Title: Staphylococcal nuclease domain-containing protein (SND1), Macaca mulatta

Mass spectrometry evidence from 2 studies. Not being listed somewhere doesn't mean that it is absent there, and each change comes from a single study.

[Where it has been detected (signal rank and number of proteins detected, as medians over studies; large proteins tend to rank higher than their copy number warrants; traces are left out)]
- pancreas: rank 79 of 5300 (1 study)
- pituitary gland: rank 210 of 7200 (1 study)
- stomach: rank 360 of 6600 (1 study)
- adrenal gland: rank 390 of 7100 (1 study)
- duodenum: rank 400 of 5900 (1 study)
- liver: rank 370 of 4900 (1 study)
- cecum: rank 510 of 6500 (1 study)
- spleen: rank 510 of 6400 (1 study)
- ovary: rank 430 of 4400 (1 study)
- thymus: rank 540 of 6800 (1 study)
- skin of back: rank 500 of 5300 (1 study)
- thyroid gland: rank 510 of 5000 (1 study)
- ileocecum: rank 540 of 5300 (1 study)
- lung: rank 700 of 6200 (1 study)
- aortic arch: rank 690 of 4800 (1 study)
- kidney: rank 810 of 5900 (1 study)
- uterus: rank 750 of 4800 (1 study)
- femoral artery: rank 650 of 3500 (1 study)
- fallopian tube: rank 950 of 6400 (1 study)
- carotid artery: rank 930 of 4500 (1 study)
- femoral vein: rank 880 of 3300 (1 study)
- hippocampus: rank 1200 of 5800 (1 study)
- hypothalamus: rank 1400 of 6100 (1 study)
- frontal pole: rank 1500 of 6000 (1 study)
- heart: rank 1200 of 3300 (1 study)
- facial skin: rank 1200 of 3400 (1 study)
- supramarginal gyrus: rank 1900 of 6200 (1 study)
- superior temporal gyrus: rank 2000 of 6000 (1 study)
- seminal plasma: rank 1100 of 1600 (1 study)